## Peptidase S1 domain-containing protein (EGK_12957) in Macaca mulatta

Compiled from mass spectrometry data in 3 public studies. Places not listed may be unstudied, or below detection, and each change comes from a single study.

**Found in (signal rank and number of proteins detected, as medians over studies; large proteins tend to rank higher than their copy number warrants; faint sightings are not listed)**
* ovary: rank 85 of 4400 (1 study)
* uterus: rank 130 of 4800 (1 study)
* femoral vein: rank 110 of 3300 (1 study)
* aortic arch: rank 130 of 4800 (1 study)
* lung: rank 160 of 6200 (1 study)
* thyroid gland: rank 160 of 5000 (1 study)
* adrenal gland: rank 200 of 7100 (1 study)
* skin of back: rank 190 of 5300 (1 study)
* carotid artery: rank 170 of 4500 (1 study)
* facial skin: rank 160 of 3400 (1 study)
* spleen: rank 220 of 6400 (1 study)
* femoral artery: rank 170 of 3500 (1 study)
* cecum: rank 270 of 6500 (1 study)
* ileocecum: rank 280 of 5300 (1 study)
* liver: rank 290 of 4900 (1 study)
* kidney: rank 360 of 5900 (1 study)
* pituitary gland: rank 400 of 7200 (1 study)
* stomach: rank 380 of 6600 (1 study)
* fallopian tube: rank 420 of 6400 (1 study)
* heart: rank 320 of 3300 (1 study)
* duodenum: rank 450 of 5900 (1 study)
* thymus: rank 520 of 6800 (1 study)
* pancreas: rank 870 of 5300 (1 study)
* skeletal muscle: rank 760 of 2000 (1 study)
* hypothalamus: rank 1400 of 6100 (1 study)
* frontal pole: rank 1500 of 6000 (1 study)
* hippocampus: rank 2000 of 5800 (1 study)
* superior temporal gyrus: rank 2000 of 6000 (1 study)
* supramarginal gyrus: rank 2100 of 6200 (1 study)

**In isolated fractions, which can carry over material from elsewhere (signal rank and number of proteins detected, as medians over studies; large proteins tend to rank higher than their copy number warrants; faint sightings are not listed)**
* blood plasma, depleted of abundant proteins: rank 6 of 300 (1 study)
* prefrontal cortex, heat-stable fraction: rank 97 of 1200 (1 study)